LOC100815285 (aspartate carbamoyltransferase), Glycine max

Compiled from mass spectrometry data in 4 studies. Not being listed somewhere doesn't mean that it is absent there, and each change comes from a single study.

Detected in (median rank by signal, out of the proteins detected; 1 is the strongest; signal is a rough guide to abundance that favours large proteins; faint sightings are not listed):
• root; rank 2500 of 5500 (1 study)
• seed; rank 2100 of 3500 (1 study)
• leaf; rank 3500 of 7200 (1 study)
• alternative protein food; rank 2900 of 4300 (1 study)